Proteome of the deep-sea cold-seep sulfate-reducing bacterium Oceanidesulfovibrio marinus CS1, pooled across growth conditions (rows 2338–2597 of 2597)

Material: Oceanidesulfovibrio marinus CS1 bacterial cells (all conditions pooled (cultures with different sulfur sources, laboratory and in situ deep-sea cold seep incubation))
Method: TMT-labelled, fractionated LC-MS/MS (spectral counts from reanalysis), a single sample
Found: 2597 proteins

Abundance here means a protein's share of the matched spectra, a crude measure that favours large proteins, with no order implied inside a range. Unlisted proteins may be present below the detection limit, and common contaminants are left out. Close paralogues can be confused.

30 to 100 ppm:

| gene | description |
| --- | --- |
| A0A6P1ZBW0 | HPt domain-containing protein |
| A0A6P1ZCS6 | HTH marR-type domain-containing protein |
| A0A6P1ZIH0 | TIGR00725 family protein |
| bioB | Biotin synthase |
| clpS | ATP-dependent Clp protease adapter protein ClpS |
| coaX | Type III pantothenate kinase |
| cobD | Cobalamin biosynthesis protein CobD |
| cobJ | Precorrin-3B C(17)-methyltransferase |
| dacA | Diadenylate cyclase |
| DQK91_00210 | Uncharacterized protein |
| DQK91_00280 | Uncharacterized protein |
| DQK91_00385 | TraB/GumN family protein |
| DQK91_00495 | Mechanosensitive ion channel protein MscS |
| DQK91_00625 | Type II secretion system protein |
| DQK91_00630 | Prepilin-type N-terminal cleavage/methylation domain-containing protein |
| DQK91_00665 | Prepilin-type N-terminal cleavage/methylation domain-containing protein |
| DQK91_00725 | AlgX/AlgJ SGNH hydrolase-like domain-containing protein |
| DQK91_00810 | Alanine racemase N-terminal domain-containing protein |
| DQK91_00930 | Undecaprenyl/decaprenyl-phosphate alpha-N-acetylglucosaminyl 1-phosphate transferase |
| DQK91_01035 | Uncharacterized protein |
| DQK91_01780 | HD domain-containing protein |
| DQK91_01785 | Peptidase M24 |
| DQK91_01795 | SH3 domain-containing protein |
| DQK91_01805 | DUF1848 domain-containing protein |
| DQK91_02170 | ABC transporter ATP-binding protein |
| DQK91_02280 | Zinc/iron-chelating domain-containing protein |
| DQK91_02395 | HTH lysR-type domain-containing protein |
| DQK91_02520 | SAF domain-containing protein |
| DQK91_02555 | Uncharacterized protein |
| DQK91_03345 | Diguanylate phosphodiesterase |
| DQK91_03635 | P-II family nitrogen regulator |
| DQK91_03655 | M48 family peptidase |
| DQK91_03685 | Mechanosensitive ion channel family protein |
| DQK91_03705 | diguanylate cyclase |
| DQK91_04090 | ABC-type transport auxiliary lipoprotein component domain-containing protein |
| DQK91_04100 | ABC transporter ATP-binding protein |
| DQK91_04170 | Uncharacterized protein |
| DQK91_04330 | TetR/AcrR family transcriptional regulator |
| DQK91_04450 | PLP-dependent aminotransferase family protein |
| DQK91_04455 | Universal stress protein |
| DQK91_04475 | Amidohydrolase |
| DQK91_04495 | Glutaredoxin |
| DQK91_04530 | Uncharacterized protein |
| DQK91_04750 | MerR family transcriptional regulator |
| DQK91_04795 | RidA family protein |
| DQK91_05020 | Aminodeoxychorismate/anthranilate synthase component II |
| DQK91_05305 | Thioredoxin |
| DQK91_05450 | Histidine phosphatase family protein |
| DQK91_06380 | Transglycosylase SLT domain-containing protein |
| DQK91_06435 | SGNH hydrolase-type esterase domain-containing protein |
| DQK91_06440 | Uncharacterized protein |
| DQK91_06645 | Uncharacterized protein |
| DQK91_06890 | Uncharacterized protein |
| DQK91_06915 | DedA family protein |
| DQK91_07085 | PilZ domain-containing protein |
| DQK91_07160 | Potassium channel protein |
| DQK91_07220 | protein-glutamate O-methyltransferase |
| DQK91_07360 | Uncharacterized protein |
| DQK91_07420 | Response regulator |
| DQK91_07555 | PaaI family thioesterase |
| DQK91_07675 | UDP-N-acetylglucosamine 2-epimerase (Non-hydrolyzing) |
| DQK91_07985 | Electron transfer flavoprotein subunit beta |
| DQK91_08320 | ATP-binding cassette domain-containing protein |
| DQK91_08420 | Peptide transporter |
| DQK91_08425 | ATP-binding protein |
| DQK91_08535 | Glucans biosynthesis glucosyltransferase H |
| DQK91_08915 | Secreted protein |
| DQK91_09160 | Adenine phosphoribosyltransferase |
| DQK91_09255 | Cysteine rich repeat-containing protein |
| DQK91_09275 | Transglutaminase-like domain-containing protein |
| DQK91_09280 | Uncharacterized protein |
| DQK91_09335 | Flippase-like domain-containing protein |
| DQK91_09415 | Histidinol phosphate phosphatase domain-containing protein |
| DQK91_09580 | TetR/AcrR family transcriptional regulator |
| DQK91_10080 | MBL fold metallo-hydrolase |
| DQK91_10300 | Class I SAM-dependent methyltransferase |
| DQK91_10535 | Sulfotransferase |
| DQK91_10740 | TetR/AcrR family transcriptional regulator |
| DQK91_11000 | Amidohydrolase-related domain-containing protein |
| DQK91_11025 | Chemotaxis protein CheW |
| DQK91_11200 | NfeD-like C-terminal domain-containing protein |
| DQK91_11500 | Translation initiation factor eIF2B subunit gamma |
| DQK91_11730 | Molecular chaperone DnaJ |
| DQK91_11875 | Uncharacterized protein |
| DQK91_12030 | YggT family protein |
| DQK91_12110 | Sensory/regulatory protein RpfC |
| DQK91_12355 | Xylose isomerase |
| DQK91_12415 | Glycosyl transferase family 1 |
| DQK91_12775 | Hpt domain-containing protein |
| DQK91_12825 | Hpt domain-containing protein |
| DQK91_12840 | Uncharacterized protein |
| DQK91_13015 | Branched-chain amino acid ABC transporter permease |
| DQK91_13135 | Microcin ABC transporter permease |
| DQK91_13310 | DUF1641 domain-containing protein |
| DQK91_13620 | Uncharacterized protein |
| DQK91_13980 | DUF493 domain-containing protein |
| DQK91_14030 | YihY/virulence factor BrkB family protein |
| DQK91_14285 | Xanthine dehydrogenase accessory factor |
| DQK91_14555 | Metallophosphoesterase |
| DQK91_14650 | GAF domain-containing protein |
| DQK91_14785 | Acylphosphatase |
| DQK91_14880 | DUF177 domain-containing protein |
| DQK91_14945 | MerR family transcriptional regulator |
| DQK91_15010 | Glycosyltransferase family 9 protein |
| DQK91_15310 | HAMP domain-containing protein |
| DQK91_15365 | Tetratricopeptide repeat-containing protein |
| DQK91_15515 | MarR family transcriptional regulator |
| DQK91_15680 | NUDIX hydrolase |
| DQK91_15730 | Pyridoxal phosphate-dependent aminotransferase |
| DQK91_16100 | Phosphate transporter |
| DQK91_16200 | C4-dicarboxylate ABC transporter permease |
| DQK91_16280 | Bacterial sugar transferase domain-containing protein |
| DQK91_16850 | HTH tetR-type domain-containing protein |
| DQK91_16910 | BCCT family transporter |
| DQK91_17105 | F0F1 ATP synthase subunit epsilon |
| DQK91_17265 | Dinitrogenase iron-molybdenum cofactor biosynthesis domain-containing protein |
| DQK91_17320 | Uncharacterized protein TP-0789 domain-containing protein |
| DQK91_17395 | N-acetyltransferase |
| DQK91_17580 | CGGC domain-containing protein |
| DQK91_17685 | FtsX-like permease family protein |
| DQK91_17705 | Glycoside hydrolase family 3 |
| DQK91_17840 | histidine kinase |
| DQK91_17855 | STAS domain-containing protein |
| DQK91_17990 | ABC transporter ATP-binding protein |
| DQK91_18170 | DNA-binding response regulator |
| DQK91_18365 | Cold-shock protein |
| DQK91_18440 | Kynurenine formamidase |
| DQK91_18445 | Rubrerythrin family protein |
| DQK91_18475 | ABC transporter ATP-binding protein |
| DQK91_18545 | Uncharacterized protein |
| DQK91_18550 | TetR family transcriptional regulator |
| DQK91_18675 | TonB-dependent receptor |
| DQK91_19315 | histidine kinase |
| DQK91_19380 | Carbonic anhydrase |
| DQK91_19605 | HEAT repeat domain-containing protein |
| DQK91_19790 | Helix-turn-helix transcriptional regulator |
| DQK91_19830 | Putative pre-16S rRNA nuclease |
| DQK91_19980 | Glycosyl transferase family 2 |
| DQK91_20120 | Uncharacterized protein |
| DQK91_20270 | Lipoprotein-releasing system transmembrane subunit LolC |
| DQK91_20450 | N-acetyltransferase domain-containing protein |
| DQK91_20485 | GntR family transcriptional regulator |
| DQK91_21120 | Cytokinin riboside 5'-monophosphate phosphoribohydrolase |
| DQK91_21495 | Radical SAM protein |
| E8L03_00120 | Glycosyltransferase family 4 protein |
| E8L03_00175 | Dihydroxy-acid dehydratase |
| E8L03_00300 | YbhB/YbcL family Raf kinase inhibitor-like protein |
| E8L03_00635 | Glycosyltransferase family 1 protein |
| E8L03_00660 | ABC-type transport auxiliary lipoprotein component domain-containing protein |
| E8L03_01080 | Response regulator transcription factor |
| E8L03_01195 | Glycosyltransferase |
| E8L03_01220 | ADP-heptose synthase |
| E8L03_01575 | DUF4124 domain-containing protein |
| E8L03_01845 | Glycosyltransferase family 4 protein |
| E8L03_01850 | Cysteine rich repeat-containing protein |
| E8L03_02160 | ABC transporter ATP-binding protein |
| E8L03_02185 | Chloride channel protein |
| E8L03_02205 | Nitroreductase |
| E8L03_02970 | Glycosyltransferase |
| E8L03_03140 | Gfo/Idh/MocA family oxidoreductase |
| E8L03_03305 | UDP-glucuronosyltransferase |
| E8L03_03570 | Pirin family protein |
| E8L03_03675 | Transcriptional regulator |
| E8L03_04055 | DUF523 domain-containing protein |
| E8L03_04540 | Alpha/beta hydrolase |
| E8L03_04625 | Gamma-glutamylcyclotransferase |
| E8L03_04880 | GIY-YIG nuclease family protein |
| E8L03_05235 | IS3 family transposase |
| E8L03_05325 | AAA+ ATPase domain-containing protein |
| E8L03_05510 | Glycosyltransferase RgtA/B/C/D-like domain-containing protein |
| E8L03_05575 | Radical SAM protein |
| E8L03_06545 | ferredoxin:thioredoxin reductase |
| E8L03_06690 | Uncharacterized protein |
| E8L03_06715 | General secretion pathway protein GspE |
| E8L03_07210 | Helix-turn-helix transcriptional regulator |
| E8L03_07540 | Dihydrodipicolinate synthase family protein |
| E8L03_07570 | Metal ABC transporter permease |
| E8L03_07775 | DinB family protein |
| E8L03_08200 | Uncharacterized protein |
| E8L03_08515 | ATP-binding protein |
| E8L03_08675 | Metallopeptidase domain-containing protein |
| E8L03_08745 | Uncharacterized protein |
| E8L03_08795 | Response regulator |
| E8L03_08915 | Radical SAM protein |
| E8L03_08955 | DUF2142 domain-containing protein |
| E8L03_09005 | Acylneuraminate cytidylyltransferase family protein |
| E8L03_09120 | CheW-like domain-containing protein |
| E8L03_09130 | CheW-like domain-containing protein |
| E8L03_09585 | Glycosyl transferase family 2 |
| E8L03_10100 | Helix-turn-helix transcriptional regulator |
| E8L03_10105 | YbaK/EbsC family protein |
| E8L03_10115 | Cupin fold metalloprotein, WbuC family |
| E8L03_10150 | DUF2795 domain-containing protein |
| E8L03_10690 | Uncharacterized protein |
| E8L03_11020 | Chloride channel protein |
| E8L03_11055 | Phospholipase |
| E8L03_11125 | NAD(P)/FAD-dependent oxidoreductase |
| E8L03_11185 | Alpha/beta hydrolase |
| E8L03_11610 | Cytochrome d ubiquinol oxidase subunit II |
| E8L03_11920 | HD domain-containing protein |
| E8L03_12120 | histidine kinase |
| E8L03_12635 | Transcriptional regulator, IclR family protein |
| E8L03_12940 | FAD-binding protein |
| E8L03_13125 | FAD-binding protein |
| E8L03_14505 | DUF362 domain-containing protein |
| E8L03_14560 | LysR family transcriptional regulator ArgP |
| E8L03_14780 | Twitching motility protein PilT |
| E8L03_14845 | Adenylate/guanylate cyclase domain-containing protein |
| E8L03_14860 | Uncharacterized protein |
| E8L03_14885 | Glycosyltransferase RgtA/B/C/D-like domain-containing protein |
| E8L03_14895 | Dodecin domain-containing protein |
| E8L03_15330 | Uncharacterized protein |
| E8L03_15540 | Uncharacterized protein |
| E8L03_15795 | LysR family transcriptional regulator |
| E8L03_15965 | Alpha-D-ribose 1-methylphosphonate 5-triphosphate diphosphatase |
| E8L03_15970 | Fic family protein |
| E8L03_16025 | Anaerobic ribonucleoside-triphosphate reductase activating protein |
| E8L03_16230 | Glycosyltransferase family 4 protein |
| E8L03_16535 | Nitroreductase family protein |
| E8L03_16625 | Methyltransferase domain-containing protein |
| E8L03_16760 | FAD-dependent monooxygenase |
| E8L03_17250 | U32 family peptidase |
| E8L03_17320 | Thioredoxin 1 |
| E8L03_17645 | Sulfotransferase domain-containing protein |
| E8L03_17945 | Helix-turn-helix domain-containing protein |
| E8L03_18555 | HDOD domain-containing protein |
| E8L03_18690 | ABC transporter permease |
| E8L03_19545 | Class I SAM-dependent methyltransferase |
| E8L03_20120 | Aspartoacylase |
| E8L03_20230 | CHASE2 domain-containing protein |
| E8L03_20700 | Ribbon-helix-helix protein, CopG family |
| flgG | Flagellar basal-body rod protein FlgG |
| flgI | Flagellar P-ring protein |
| flhA | Flagellar biosynthesis protein FlhA |
| fliI | Flagellum-specific ATP synthase FliI |
| hydA | Dihydropyrimidinase |
| ilvN | Acetolactate synthase small subunit |
| khpA | RNA-binding protein KhpA |
| lipB | Octanoyltransferase |
| livM | Branched-chain amino acid ABC transporter permease |
| maf | dTTP/UTP pyrophosphatase |
| mgtE | Magnesium transporter MgtE |
| miaA | tRNA dimethylallyltransferase |
| miaB | tRNA-2-methylthio-N(6)-dimethylallyladenosine synthase |
| mscL | Large-conductance mechanosensitive channel |
| nuoE | NADH-quinone oxidoreductase subunit NuoE |
| pgsA | CDP-diacylglycerol--glycerol-3-phosphate 3-phosphatidyltransferase |
| priA | Replication restart protein PriA |
| pspF | Phage shock protein operon transcriptional activator |
| recR | Recombination protein RecR |
| rimO | Ribosomal protein uS12 methylthiotransferase RimO |
| rlmH | Ribosomal RNA large subunit methyltransferase H |
| rpmF | Large ribosomal subunit protein bL32 |
| rsmG | Ribosomal RNA small subunit methyltransferase G |
| rsmI | Ribosomal RNA small subunit methyltransferase I |
| secE | Protein translocase subunit SecE |
| thpR | RNA 2',3'-cyclic phosphodiesterase |
| trpF | N-(5'-phosphoribosyl)anthranilate isomerase |
| ubiX | Flavin prenyltransferase UbiX |
| zapB | Cell division protein ZapB |